== Rhodotorula toruloides RHTO_00847 (Mitochondrial large subunit ribosomal protein L45) ==

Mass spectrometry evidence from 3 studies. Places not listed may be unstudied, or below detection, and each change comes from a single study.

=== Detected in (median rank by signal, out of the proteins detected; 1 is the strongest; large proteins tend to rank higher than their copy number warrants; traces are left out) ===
cultured cells  no. 830 of 2800 (3 studies, 260 to 1400)

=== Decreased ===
120 h stationary phase vs 48 h exponential phase [Rhodotorula toruloides cells grown on xylose in batch bioreactors]: 2.7× (n=3)
168 h late stationary phase vs 48 h exponential phase [Rhodotorula toruloides cells grown on xylose in batch bioreactors]: 2.4× (n=3)